TCA cycle and related organic acids in culture medium of human DIPG XVII glioma neurospheres

This is conditioned medium from DIPG XVII, a patient-derived H3K27M-mutant diffuse intrinsic pontine glioma line grown as neurospheres in serum-free medium. It was analysed by GC-MS with a targeted panel covering TCA cycle intermediates, lactate, glutamate, aspartate and 2-hydroxyglutarate. Such measurements help show which metabolites the tumour cells release into or leave in their surroundings.

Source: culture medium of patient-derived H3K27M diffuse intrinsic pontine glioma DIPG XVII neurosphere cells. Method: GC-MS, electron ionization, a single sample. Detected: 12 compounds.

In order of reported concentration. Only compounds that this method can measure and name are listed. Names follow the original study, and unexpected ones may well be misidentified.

1. Lactic acid
2. Citric acid
3. cis-Aconitic acid
4. Glutamic acid
5. Isocitric acid
6. Aspartic acid
7. 2-Oxoglutaric acid
8. Malic acid
9. Succinic acid
10. Fumaric acid
11. 2-Hydroxyglutaric acid
12. Oxaloacetic acid

Lactate accounts for nearly all of the measured signal, as expected from glycolytic cells releasing it into the medium. Because fresh medium was not included as a reference, part of the minor acids may derive from medium components rather than the cells.